# NP_001277063.1 – exportin-1, Gallus gallus

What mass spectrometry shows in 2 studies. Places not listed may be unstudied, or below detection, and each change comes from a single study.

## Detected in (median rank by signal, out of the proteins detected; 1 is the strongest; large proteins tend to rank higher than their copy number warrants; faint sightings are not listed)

* DF-1 cells — no. 280 of 2800 (1 study)
* DF-1 cells (Gallus gallus with Infectious bursal disease virus) — no. 310 of 2900 (1 study)
* egg tooth — no. 770 of 1400 (1 study)
* upper beak epithelium — no. 840 of 1500 (1 study)